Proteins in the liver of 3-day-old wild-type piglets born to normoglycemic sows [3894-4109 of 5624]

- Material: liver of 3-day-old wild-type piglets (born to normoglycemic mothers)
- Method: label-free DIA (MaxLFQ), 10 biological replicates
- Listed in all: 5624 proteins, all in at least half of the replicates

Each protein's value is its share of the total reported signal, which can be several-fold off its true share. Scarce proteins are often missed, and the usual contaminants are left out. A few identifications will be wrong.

gene	protein_id	protein	share (ppm)	seen_in
GLIPR2	A0A5G2QA01	GLI pathogenesis related 2	18	10/10
ADPRH	F1SPB1	ADP-ribosylarginine hydrolase	18	10/10
CLDN3	A0A5G2QJG3	Claudin	18	10/10
PIGR	Q29244	Polymeric immunoglobulin receptor	18	10/10
PLPP1	P60588	Phospholipid phosphatase 1	18	10/10
PDE3B	A0A286ZWY1	Phosphodiesterase	18	10/10
MBD3	A0A5G2QKS4	Methyl-CpG binding domain protein 3	18	10/10
ITGAV	A0A5G2R889	Integrin subunit alpha V	18	10/10
USH1C	A0A286ZT78	USH1 protein network component harmonin	18	10/10
MRPS17	F1RIU0	Uncharacterized protein	18	10/10
SMARCA2	A0A287A5E8	SWI/SNF related, matrix associated, actin dependent regulator of chromatin, subfamily a, member 2	18	10/10
MINK1	A0A286ZP20	Misshapen like kinase 1	18	10/10
SUMF2	F1RIU4	Sulfatase-modifying factor 2 isoform b	18	10/10
FHIT	A0A5G2R0L2	Bis(5'-adenosyl)-triphosphatase	18	10/10
UBP1	A0A287AKT2	Uncharacterized protein	18	10/10
CCNK	F1SAQ3	Cyclin K	18	10/10
ANK3	F1RG02	Uncharacterized protein	18	10/10
TBC1D13	A0A481BAP3	TBC1 domain family member 13	18	10/10
ABCG8	A0A5G2R0G3	ATP binding cassette subfamily G member 8	18	10/10
DMD	Q5GN48	Dystrophin	18	10/10
VPS35L	I3LH24	VPS35 endosomal protein-sorting factor-like	18	10/10
ATP2B2	A0A286ZSF2	Calcium-transporting ATPase	17	10/10
LMF1	A0A286ZRS3	Lipase maturation factor	17	10/10
FHIP2A	A0A5G2QN79	Family with sequence similarity 160 member B1	17	10/10
PGGHG	F1RGC7	Protein-glucosylgalactosylhydroxylysine glucosidase	17	10/10
PRUNE1	A0A287A2Z1	Prune exopolyphosphatase 1	17	10/10
TOM1L2	A0A287BAN7	Target of myb1 like 2 membrane trafficking protein	17	10/10
IL18	O19073	Interleukin-18	17	10/10
MTMR6	A0A287BBV4	Phosphatidylinositol-3-phosphate phosphatase	17	10/10
MRPS11	A0A286ZJJ6	Mitochondrial ribosomal protein S11	17	10/10
CASK	A0A5G2Q877	Uncharacterized protein	17	10/10
EFR3A	A0A287AYC0	EFR3 homolog A	17	10/10
PPP4R1	A0A287AB21	Protein phosphatase 4 regulatory subunit 1	17	10/10
INTS3	F1SFW4	Integrator complex subunit 3	17	10/10
LIMD1	A0A5G2Q9T6	LIM domain-containing protein 1	17	10/10
AOX1	I3LDH5	Aldehyde oxidase 1	17	10/10
LNPK	A0A287BL28	Endoplasmic reticulum junction formation protein lunapark	17	10/10
C2H5orf63	F1RKL8	Glutaredoxin-like protein	17	10/10
LOC100153925	A0A287AYE6	Mitotic-spindle organizing protein 2A isoform X4	17	10/10
MLF2	A0A287BAA7	Uncharacterized protein	17	10/10
SLC27A2	A0A5G2QQ64	Solute carrier family 27 member 2	17	10/10
PTEN	F2Z5H1	Phosphatidylinositol-3,4,5-trisphosphate 3-phosphatase	17	10/10
SYNPO2	A0A287AUH9	Synaptopodin 2	17	10/10
B4GAT1	F1RUS9	Beta-1,4-glucuronyltransferase 1	17	10/10
SMPD4	A0A287BJF7	Sphingomyelin phosphodiesterase 4	17	10/10
COG6	A0A286ZL68	Conserved oligomeric Golgi complex subunit 6	17	10/10
DNAJB9	F1SIM7	DnaJ heat shock protein family (Hsp40) member B9	17	10/10
KCMF1	A0A5G2Q6P4	E3 ubiquitin-protein ligase KCMF1	17	10/10
STX10	A0A5G2R0V4	Syntaxin 10	17	10/10
LIG3	A0A5K1TXL4	DNA ligase	17	10/10
IQSEC1	A0A286ZIH2	IQ motif and Sec7 domain ArfGEF 1	17	10/10
COQ4	F1RR97	Ubiquinone biosynthesis protein COQ4 homolog, mitochondrial	17	10/10
POLR1D	F1RSW6	DNA-directed RNA polymerase I subunit D	17	9/10
LAMA4	F1RZM4	Uncharacterized protein	17	9/10
MYADM	A0A5G2QYN7	Myeloid associated differentiation marker	17	9/10
ATP2B4	A0A287AKM2	Calcium-transporting ATPase	17	10/10
NAA35	A0A287BIH4	N-alpha-acetyltransferase 35, NatC auxiliary subunit	17	10/10
STK10	A0A287BDH4	Non-specific serine/threonine protein kinase	17	10/10
PI4KA	A0A287AIF1	Phosphatidylinositol 4-kinase alpha	17	10/10
CRLF3	A0A5G2QVN6	Cytokine receptor like factor 3	17	10/10
GNMT	Q29555	Glycine N-methyltransferase	17	10/10
MMP14	Q9XT90	Matrix metalloproteinase-14	17	10/10
SLTM	A0A287AXW2	SAFB like transcription modulator	17	10/10
STAG2	A0A286ZJX5	Cohesin subunit SA-2 isoform b	17	10/10
CREB1	A0A286ZWB0	Cyclic AMP-responsive element-binding protein 1 isoform B	17	10/10
NELFE	A0A5G2QQJ2	Negative elongation factor E	17	10/10
ATPAF2	I3LAB4	ATP synthase mitochondrial F1 complex assembly factor 2	17	10/10
PTP4A1	K9IWI1	Protein tyrosine phosphatase type IVA 1	17	10/10
CYBC1	A0A5G2QHW0	Essential for reactive oxygen species protein	17	9/10
ARHGEF18	A0A286ZV00	Uncharacterized protein	17	10/10
TMEM201	A0A286ZM85	Transmembrane protein 201	17	8/10
STRN4	A0A5G2RBZ1	Striatin 4	17	10/10
UBAC1	A0A286ZMV3	UBA domain containing 1	17	10/10
DNMT1	F1S3I5	DNA (cytosine-5)-methyltransferase	17	10/10
C14H1orf198	A0A287A947	Chromosome 14 C1orf198 homolog	17	10/10
WIPF1	A0A287AFT4	WH2 domain-containing protein	17	10/10
KDSR	A0A287A8D8	Uncharacterized protein	17	10/10
SURF6	A0A287B433	Surfeit 6	17	10/10
EXOSC1	F1S8Y4	Exosome component 1	17	10/10
SERINC5	A0A5G2QPJ6	Serine incorporator 5	17	9/10
TACO1	A0A5G2QXB0	Translational activator of cytochrome c oxidase I	17	10/10
LAS1L	F1RTN1	LAS1 like ribosome biogenesis factor	17	10/10
DMAP1	A0A287B017	DNA methyltransferase 1-associated protein 1	17	10/10
AK6	A0A5G2QJN8	Adenylate kinase 6	17	10/10
THTPA	F1SS41	Thiamine-triphosphatase	17	8/10
OBSCN	A0A5G2QZ79	Uncharacterized protein	17	10/10
SSH3	A0A287B639	Slingshot protein phosphatase 3	17	10/10
SETD7	A0A286ZVH9	[Histone H3]-lysine(4) N-methyltransferase	17	10/10
MRPL19	A0A5G2QJX4	Mitochondrial ribosomal protein L19	17	10/10
DNAJC17	F1SST1	J domain-containing protein	17	10/10
PPP2R5C	A0A5G2RCB5	Protein phosphatase 2 regulatory subunit B'gamma	17	10/10
ZFYVE16	F1RF24	Zinc finger FYVE domain-containing protein 16	17	10/10
NOSTRIN	A0A5G2QEY8	Nitric oxide synthase trafficking	17	10/10
ENO3	Q1KYT0	Beta-enolase	17	10/10
SFXN3	I3LTQ6	Sidoreflexin	17	8/10
LMCD1	Q5PXT2	LIM and cysteine-rich domains protein 1	17	10/10
PDSS2	A0A5G2QUE1	Decaprenyl diphosphate synthase subunit 2	17	10/10
HS2ST1	A0A287AC51	Uncharacterized protein	17	10/10
MINPP1	F1SCZ6	2,3-bisphosphoglycerate 3-phosphatase	17	10/10
YIF1B	F1RKJ4	Yip1 interacting factor homolog B, membrane trafficking protein	17	10/10
GRIPAP1	A0A286ZJ63	GRIP1 associated protein 1	17	10/10
TP53BP2	A0A286ZRX0	Apoptosis-stimulating of p53 protein 2 isoform 1	17	10/10
PTPRC	F1S5D8	Protein-tyrosine-phosphatase	17	10/10
LTBP4	A0A5G2R0I5	Latent transforming growth factor beta binding protein 4	17	10/10
ARAF	O19004	Serine/threonine-protein kinase A-Raf	17	10/10
FRG1	F1SES4	Uncharacterized protein	17	10/10
GTF2B	A0A287AL22	General transcription factor TFIIB	17	10/10
WDR48	A0A287BFD4	USP1-associated factor 1	17	10/10
EPB42	A0A5G2R1B9	Erythrocyte membrane protein band 4.2	17	9/10
MRPL10	A0A5G2QD40	Mitochondrial ribosomal protein L10	17	10/10
PUS10	F1SQM1	tRNA pseudouridine(55) synthase	17	10/10
LOC110259262	A0A287ANQ8	C-type lectin domain-containing protein	17	5/10
CTU2	A0A286ZS64	Cytoplasmic tRNA 2-thiolation protein 2	17	10/10
CEP41	F1SND9	Centrosomal protein 41	17	10/10
IKBKG	A9QT41	NF-kappa-B essential modulator	16	10/10
KPNA4	A0A5G2R9L2	Importin subunit alpha	16	10/10
ELMOD2	A0A287AGG8	ELMO domain containing 2	16	10/10
MCAT	A0A286ZXK8	Malonyl-CoA-acyl carrier protein transacylase	16	10/10
CCZ1	I3L7N6	Uncharacterized protein	16	10/10
LPCAT4	A0A287AZE1	Lysophosphatidylcholine acyltransferase 4	16	10/10
RAB9A	F1SRI1	RAB9A, member RAS oncogene family	16	10/10
LOX	F1RLC4	Lysyl oxidase homolog	16	10/10
TRAPPC11	F1RT12	Trafficking protein particle complex subunit 11	16	10/10
WDR45	D7RA32	WD repeat domain phosphoinositide-interacting protein 4	16	10/10
APBB1IP	A0A286ZVU8	Amyloid beta precursor protein binding family B member 1 interacting protein	16	10/10
SMARCA1	K7GNV1	SWI/SNF related, matrix associated, actin dependent regulator of chromatin, subfamily a, member 1	16	10/10
ALKBH5	A0A287A496	Alkylated DNA repair protein alkB homolog 5	16	10/10
NOB1	F1S396	RNA-binding protein NOB1	16	10/10
MAPKAPK2	F1SEZ4	Non-specific serine/threonine protein kinase	16	10/10
HOMER1	A0A286ZL34	Homer scaffold protein 1	16	10/10
PAQR9	F1SKE5	CUB domain-containing protein	16	10/10
CARD19	A0A286ZVX0	Caspase recruitment domain family member 19	16	10/10
ITGA2	F1SMF4	Integrin subunit alpha 2	16	10/10
RINT1	F1SB37	RAD50 interactor 1	16	10/10
PAK4	A0A480YBA9	Non-specific serine/threonine protein kinase	16	10/10
MRPS21	A0A286ZNB3	28S ribosomal protein S21, mitochondrial	16	10/10
GGACT	A0A5G2QZR2	Gamma-glutamylaminecyclotransferase	16	10/10
XPNPEP2	Q95333	Xaa-Pro aminopeptidase 2	16	10/10
D2HGDH	A0A287B6H6	FAD-binding PCMH-type domain-containing protein	16	10/10
REPS1	F1S6Z2	RALBP1 associated Eps domain containing 1	16	10/10
ZNRD2	F1RRI4	Sjoegren syndrome/scleroderma autoantigen 1 isoform 1	16	10/10
SELENOP	I3LJP2	Selenoprotein P	16	10/10
UPF2	I3LUQ1	UPF2 regulator of nonsense mediated mRNA decay	16	10/10
UBE2Q1	F1RGM7	Ubiquitin conjugating enzyme E2 Q1	16	10/10
HMGN5	A0A287A617	High mobility group nucleosome-binding domain-containing protein 5	16	10/10
ARHGEF6	A0A286ZS60	Rac/Cdc42 guanine nucleotide exchange factor 6	16	10/10
LEO1	A0A287AMH2	RNA polymerase-associated protein LEO1	16	10/10
TRIQK	A0A287AL49	Triple QxxK/R motif-containing protein	16	10/10
PAOX	A0A287A6G6	Amino_oxidase domain-containing protein	16	10/10
HARS2	A0A5G2QTT8	Histidine--tRNA ligase	16	10/10
HSD3B	Q9N119	3 beta-hydroxysteroid dehydrogenase/Delta 5-->4-isomerase	16	10/10
ATE1	A0A287BP37	Arginyl-tRNA--protein transferase 1	16	10/10
RNF126	A0A287B425	RING-type E3 ubiquitin transferase	16	10/10
MIB1	A0A286ZXX8	RING-type E3 ubiquitin transferase	16	10/10
YPEL5	A0A287B7V3	Protein yippee-like	16	10/10
MMP2	A0A5G2R8M2	72 kDa gelatinase	16	7/10
IDS	A0A287BS38	Sulfatase domain-containing protein	16	10/10
ALG11	F1RMC7	GDP-Man:Man(3)GlcNAc(2)-PP-Dol alpha-1,2-mannosyltransferase	16	10/10
APPL2	F6Q7B0	Adaptor protein, phosphotyrosine interacting with PH domain and leucine zipper 2	16	10/10
TFB1M	I3LVN4	rRNA adenine N(6)-methyltransferase	16	10/10
ABHD15	F1RN85	Abhydrolase domain containing 15	16	10/10
ITSN1	A0A5G2QFN5	Uncharacterized protein	16	10/10
PTPRK	A0A286ZUS2	Protein-tyrosine-phosphatase	16	10/10
MICU2	A0A287AZY0	Calcium uptake protein 2, mitochondrial	16	10/10
TRAPPC9	F1RSJ3	Trafficking protein particle complex 9	16	10/10
HSDL1	A0A286ZT08	Hydroxysteroid dehydrogenase like 1	16	10/10
PPP2R5E	A0A287B3M4	Serine/threonine-protein phosphatase 2A 56 kDa regulatory subunit	16	10/10
HEATR1	A0A287AQC5	HEAT repeat-containing protein 1	16	10/10
FAIM	A0A287AXS6	Fas apoptotic inhibitory molecule	16	10/10
FBXO22	A0A287BQ70	F-box only protein 22 isoform a	16	10/10
BCAS3	A0A286ZNT2	BCAS3 microtubule associated cell migration factor	16	10/10
TRAPPC2L	F1S6M0	Trafficking protein particle complex subunit 2-like protein	16	10/10
MAD1L1	A0A287A3Z0	Mitotic arrest deficient 1 like 1	16	10/10
MTFR1L	F1STT6	Mitochondrial fission regulator 1 like	16	10/10
SLMAP	A0A287AKQ1	Sarcolemma associated protein	16	10/10
PIK3R1	I3LLB7	Phosphatidylinositol 3-kinase 85 kDa regulatory subunit alpha	16	10/10
TERF2	F1S2L2	Telomeric repeat-binding factor 2	16	10/10
USP19	A0A287A892	Ubiquitin specific peptidase 19	16	10/10
WDR81	M3VHA7	WD repeat domain 81	16	10/10
PRKCD	I3LR85	Protein kinase C delta type	16	10/10
PBRM1	A0A286ZYW1	Polybromo 1	16	10/10
HCK	A0A287BSA9	Tyrosine-protein kinase	16	10/10
UBXN6	A0A287AXN7	UBX domain protein 6	16	10/10
TMED1	A0A287BCX9	Transmembrane p24 trafficking protein 1	16	10/10
IMP3	F1SJ73	Uncharacterized protein	16	10/10
INTS11	A0A287A4N4	Cleavage and polyadenylation-specific factor 3-like protein	16	10/10
CWF19L1	F1S8V2	CWF19 like cell cycle control factor 1	16	10/10
ARL6IP4	A0A287AL31	ADP-ribosylation factor-like protein 6-interacting protein 4	16	10/10
CLEC14A	F1SHL0	C-type lectin domain containing 14A	16	10/10
RAB23	A0A286ZTT8	RAB23, member RAS oncogene family	16	10/10
CMC1	A0A5G2QBF4	COX assembly mitochondrial protein	16	9/10
TRAF2	F1RVZ4	TNF receptor-associated factor	16	10/10
NXF1	I3LNX4	Nuclear RNA export factor 1	16	10/10
POLA2	A0A287AFT6	DNA polymerase alpha subunit B	16	9/10
PIGS	I3LLF3	Phosphatidylinositol glycan anchor biosynthesis class S	16	10/10
OGFOD1	A0A287AEH6	2-oxoglutarate and iron-dependent oxygenase domain-containing protein 1	16	10/10
CALCOCO1	A0A287AYQ8	Calcium binding and coiled-coil domain 1	16	9/10
SMUG1	I3LJI9	Single-strand-selective monofunctional uracil-DNA glycosylase 1	16	10/10
CPSF4	A0A480Y2Q2	Cleavage and polyadenylation specificity factor subunit 4	16	10/10
HSCB	A0A286ZYP6	HscB mitochondrial iron-sulfur cluster cochaperone	16	10/10
PTDSS1	A0A287ACV5	L-serine-phosphatidylethanolamine phosphatidyltransferase	16	10/10
SEPTIN5	F1RHN7	Septin	16	10/10
FAM98C	F1RI46	Family with sequence similarity 98 member C	16	10/10
MAMLD1	A0A287BA19	Uncharacterized protein	16	10/10
ZFP36L1	A0A286ZLK6	ZFP36 ring finger protein like 1	16	10/10
PNKP	A0A5G2QGK2	Polynucleotide kinase 3'-phosphatase	16	10/10
NEDD4L	A0A286ZR21	HECT-type E3 ubiquitin transferase	16	10/10
WAPL	A0A286ZPE4	WAPL cohesin release factor	16	10/10
MAP2K6	A0A5K1UKA4	Mitogen-activated protein kinase kinase 6	16	10/10
ADGRE5	A0A287B0F5	Adhesion G protein-coupled receptor E5	16	10/10
SYMPK	F1RM40	Symplekin	16	10/10
MRPL48	A0A480J9Z6	39S ribosomal protein L48, mitochondrial	16	10/10
TOE1	F1S369	Target of EGR1, exonuclease	16	10/10
CA5A	A0A5G2RAR3	Carbonic anhydrase	16	10/10
LAGE3	A0A287AKR8	Uncharacterized protein	15	10/10
CREB3L3	F1S7N6	cAMP responsive element binding protein 3 like 3	15	10/10